PGH1, Enolase, Solanum lycopersicum [P26300]

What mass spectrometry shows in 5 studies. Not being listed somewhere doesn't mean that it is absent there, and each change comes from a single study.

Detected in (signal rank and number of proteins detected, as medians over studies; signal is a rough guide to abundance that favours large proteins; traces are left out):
  stamen [rank 10 of 2100 (1 study)]
  leaf [rank 73 of 2100 (1 study)]
  xylem sap [rank 140 of 340 (1 study)]
  xylem sap (Solanum lycopersicum with Fusarium oxysporum) [rank 170 of 360 (1 study)]

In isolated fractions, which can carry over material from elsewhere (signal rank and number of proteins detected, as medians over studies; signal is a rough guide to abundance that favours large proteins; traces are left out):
  phloem exudate [rank 16 of 1900 (1 study)]
  xylem sap [rank 25 of 810 (1 study)]

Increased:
  xylem sap of hydroponically grown tomato plants; 300 µM MnCl2 vs 4.6 µM MnCl2 (8 days): 1.9× (n=6)